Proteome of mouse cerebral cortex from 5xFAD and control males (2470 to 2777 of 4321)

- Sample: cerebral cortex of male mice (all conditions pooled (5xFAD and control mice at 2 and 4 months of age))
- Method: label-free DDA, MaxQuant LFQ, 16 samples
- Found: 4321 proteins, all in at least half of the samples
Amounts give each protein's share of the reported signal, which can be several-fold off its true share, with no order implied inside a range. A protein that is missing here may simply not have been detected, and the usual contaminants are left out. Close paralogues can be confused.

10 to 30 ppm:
- Aamdc [Q8R0P4]
- Abcf2 [Q99LE6]
- Abl2 [Q4JIM5]
- Acox1 [Q9R0H0]
- Acsf3 [Q3URE1]
- Acss1 [Q99NB1]
- Actl6b [Q99MR0]
- Acy1 [Q99JW2]
- Adam10 [O35598]
- Adcy1 [O88444]
- Agpat4 [Q8K4X7]
- Aimp2 [Q8R010]
- Aip [O08915]
- Ak2 [Q9WTP6]
- Akap10 [O88845]
- Aldh1a1 [P24549]
- Ankmy2 [Q3TPE9]
- Anln [Q8K298]
- Ap3s2 [Q8BSZ2]
- Apc [Q61315]
- Apeh [Q8R146]
- Aplp2 [Q06335]
- Apool [Q78IK4]
- Arfgap2 [Q99K28]
- Arfgef1 [G3X9K3]
- Arhgef9 [Q3UTH8]
- Armc8 [Q9DBR3]
- Asl [Q91YI0]
- Atp13a1 [Q9EPE9]
- Atpaf1 [Q811I0]
- Atrx [Q61687]
- Bckdha [P50136]
- Bola1 [Q9D8S9]
- Brcc3 [P46737]
- Btf3 [Q64152]
- C1qb [P14106]
- C1qc [Q02105]
- Cacnb1 [Q8R3Z5]
- Cacnb3 [P54285]
- Cacng2 [O88602]
- Cad [B2RQC6]
- Cald1 [Q8VCQ8]
- Camk1 [Q91YS8]
- Cbarp [Q66L44]
- Cbx5 [Q61686]
- Cc2d1a [Q8K1A6]
- Ccdc22 [Q9JIG7]
- Ccdc88a [Q5SNZ0]
- Cck [P09240]
- Cd99l2 [Q8BIF0]
- Cdc42ep4 [Q9JM96]
- Cdip1 [Q9DB75]
- Cfap36 [Q8C6E0]
- Chchd4 [Q8VEA4]
- Chm [Q9QXG2]
- Chmp1a [Q921W0]
- Chmp1b2 [Q9CQD4]
- Cirbp [P60824]
- Clmn [Q8C5W0]
- Cluh [Q5SW19]
- Cmtm4 [Q8CJ61]
- Cnpy2 [Q9QXT0]
- Comtd1 [Q8BIG7]
- Cope [O89079]
- Cox17 [P56394]
- Cpt1a [P97742]
- Cr1l [Q64735]
- Crkl [P47941]
- Cryzl1 [Q921W4]
- Csnk1e [Q9JMK2]
- Csnk1g3 [Q8C4X2]
- Cyth2 [P63034]
- Dagla [Q6WQJ1]
- Dcaf7 [P61963]
- Dcakd [Q8BHC4]
- Ddx42 [Q810A7]
- Dgke [Q9R1C6]
- Dgki [D3YWQ0]
- Dhx30 [Q99PU8]
- Diaph1 [O08808]
- Dip2a [Q8BWT5]
- Diras1 [Q91Z61]
- Dkk3 [Q9QUN9]
- Dmd [P11531]
- Dnajb2 [Q9QYI5]
- Dnajc13 [G3X922]
- Doc2a [Q7TNF0]
- Dpp9 [Q8BVG4]
- Dtymk [P97930]
- Dynlt3 [P56387]
- Echdc1 [Q9D9V3]
- Edc4 [Q3UJB9]
- Edf1 [Q9JMG1]
- Egfr [Q01279]
- Eif1ax [Q8BMJ3]
- Eif3d [O70194]
- Eif3k [Q9DBZ5]
- Emd [O08579]
- Eml4 [Q3UMY5]
- Ero1a [Q8R180]
- Esyt2 [Q3TZZ7]
- Evi5l [H3BKQ3]
- Evl [P70429]
- F8a1 [Q00558]
- Fahd1 [Q8R0F8]
- Fbxo22 [Q78JE5]
- Flii [Q9JJ28]
- Fmnl1 [Q9JL26]
- Fnbp1 [Q80TY0]
- G3bp1 [P97855]
- Gaa [P70699]
- Gabrb1 [P50571]
- Gabrb3 [P63080]
- Galk1 [Q9R0N0]
- Gcdh [Q60759]
- Gfer [P56213]
- Gfm1 [Q8K0D5]
- Gga1 [Q8R0H9]
- Gng13 [Q9JMF3]
- Gpcpd1 [Q8C0L9]
- Gprc5b [Q923Z0]
- Gpsm1 [Q6IR34]
- Gramd1b [Q80TI0]
- Grip1 [Q925T6]
- Gtf2i [Q9ESZ8]
- Gtpbp1 [O08582]
- H1-3 [P43277]
- Hacd2 [Q9D3B1]
- Hccs [P53702]
- Hdac6 [Q9Z2V5]
- Hsdl2 [Q2TPA8]
- Htra2 [Q9JIY5]
- Hypk [Q9CR41]
- Ica1 [P97411]
- Ilk [O55222]
- Iscu [Q9D7P6]
- Itm2b [O89051]
- Itm2c [Q91VK4]
- Katnb1 [Q8BG40]
- Kcnb1 [Q03717]
- Kcnd2 [Q9Z0V2]
- Kcnd3 [Q9Z0V1]
- Kcnj10 [Q9JM63]
- Kcnq2 [Q9Z351]
- Kpna4 [O35343]
- Ksr1 [Q61097]
- Lamp1 [P11438]
- Lamtor1 [Q9CQ22]
- Larp1 [Q6ZQ58]
- Lgi2 [Q8K4Z0]
- Lgi3 [Q8K406]
- Lman2 [Q9DBH5]
- Lrrc73 [B2RWC4]
- Lrrtm1 [Q8K377]
- Lsm14a [Q8K2F8]
- Luzp1 [Q8R4U7]
- Macrod1 [Q922B1]
- Maged1 [Q9QYH6]
- Man2c1 [Q91W89]
- Map9 [Q3TRR0]
- Mark4 [Q8CIP4]
- Mbnl2 [Q8C181]
- Me2 [Q99KE1]
- Metap1 [Q8BP48]
- Mia3 [Q8BI84]
- Mrpl45 [Q9D0Q7]
- Msra [Q9D6Y7]
- mt-Nd2 [P03893]
- Mtfr1l [Q9CWE0]
- Mtmr9 [Q9Z2D0]
- Mylk [Q6PDN3]
- Myo1b [P46735]
- Naa50 [Q6PGB6]
- Nck2 [O55033]
- Ncln [Q8VCM8]
- Ndufaf2 [Q59J78]
- Nectin1 [Q9JKF6]
- Nmral1 [Q8K2T1]
- Nol3 [Q9D1X0]
- Nolc1 [E9Q5C9]
- Nrn1 [Q8CFV4]
- Nt5c3a [Q9D020]
- Numb [Q9QZS3]
- Osbpl6 [Q8BXR9]
- Oxsr1 [Q6P9R2]
- Pabpn1 [Q8CCS6]
- Pafah1b3 [Q61205]
- Pak5 [Q8C015]
- Pam [P97467]
- Papss1 [Q60967]
- Pcdh7 [E9Q2S0]
- Pcp4l1 [Q6W8Q3]
- Pdzd8 [B9EJ80]
- Pex14 [Q9R0A0]
- Pgap1 [Q3UUQ7]
- Pigs [Q6PD26]
- Pip5k1a [P70182]
- Pitpnc1 [Q8K4R4]
- Pkia [P63248]
- Plcl1 [Q3USB7]
- Plppr2 [Q8VCY8]
- Plxna2 [P70207]
- Pnn [O35691]
- Pnpla8 [Q8K1N1]
- Pnpt1 [Q8K1R3]
- Ppfia4 [B8QI36]
- Ppp1r11 [Q8K1L5]
- Ppp1r12c [Q3UMT1]
- Ppp2r5c [Q60996]
- Preb [Q9WUQ2]
- Psme2 [P97372]
- Ptbp1 [P17225]
- Pten [O08586]
- Ptgr2 [Q8VDQ1]
- Ptgr3 [Q8BGC4]
- Ptp4a2 [O70274]
- Ptpre [P49446]
- Pum1 [Q80U78]
- Purg [Q8R4E6]
- Q91V76 (Ester hydrolase C11orf54 homolog)
- Rab11fip2 [G3XA57]
- Rab23 [P35288]
- Rab24 [P35290]
- Rab31 [Q921E2]
- Ralgapa1 [Q6GYP7]
- Rdh11 [Q9QYF1]
- Reps2 [Q80XA6]
- Ric8a [Q3TIR3]
- Rimoc1 [Q8BR90]
- Rims2 [Q9EQZ7]
- RtcA [Q9D7H3]
- Sart3 [Q9JLI8]
- Sbds [P70122]
- Scg5 [P12961]
- Sdcbp [O08992]
- Sdhc [Q9CZB0]
- Sdr39u1 [Q5M8N4]
- Sel1l [Q9Z2G6]
- Serpina1d [Q00897]
- Serpina1e [Q00898]
- Sez6l [Q6P1D5]
- Sf3a3 [Q9D554]
- Sh3gl3 [Q62421]
- Slc23a2 [Q9EPR4]
- Slc25a10 [Q9QZD8]
- Slc25a42 [Q8R0Y8]
- Slc2a13 [Q3UHK1]
- Slc39a6 [Q8C145]
- Slc4a7 [Q8BTY2]
- Slirp [Q9D8T7]
- Sltm [Q8CH25]
- Smu1 [Q3UKJ7]
- Smyd5 [Q3TYX3]
- Snrpc [Q62241]
- Snrpg [P62309]
- Snu13 [Q9D0T1]
- Snx30 [Q8CE50]
- Sorl1 [O88307]
- Sqstm1 [Q64337]
- Srsf5 [O35326]
- Strbp [Q91WM1]
- Strip1 [Q8C079]
- Stt3b [Q3TDQ1]
- Stx6 [Q9JKK1]
- Sugp2 [Q8CH09]
- Sumo1 [P63166]
- Suox [Q8R086]
- Syap1 [Q9D5V6]
- Syt3 [O35681]
- Tagln2 [Q9WVA4]
- Tcerg1 [Q8CGF7]
- Thnsl1 [Q8BH55]
- Thumpd1 [Q99J36]
- Tial1 [P70318]
- Timm10b [Q9WV96]
- Timm8b [P62077]
- Tkfc [Q8VC30]
- Tmed9 [Q99KF1]
- Tmem121b [Q99MX7]
- Tmem132b [F7BAB2]
- Tmem163 [Q8C996]
- Tmem263 [Q9DAM7]
- Tmod1 [P49813]
- Tns1 [E9Q0S6]
- Top1 [Q04750]
- Trappc5 [Q9CQA1]
- Trpv2 [Q9WTR1]
- Tsnax [Q9QZE7]
- Ttll12 [Q3UDE2]
- Txndc17 [Q9CQM5]
- Txndc5 [Q91W90]
- U2af1 [Q9D883]
- Uba6 [Q8C7R4]
- Ube2v2 [Q9D2M8]
- Ube2z [Q3UE37]
- Ubxn1 [Q922Y1]
- Uchl5 [Q9WUP7]
- Vac14 [Q80WQ2]
- Vps18 [Q8R307]
- Vps33b [P59016]
- Vwa5a [Q99KC8]
- Washc4 [Q3UMB9]
- Wdr11 [Q8K1X1]
- Wdr26 [Q8C6G8]
- Wdr77 [Q99J09]
- Ylpm1 [Q9R0I7]
- Znf326 [O88291]
- Zyx [Q62523]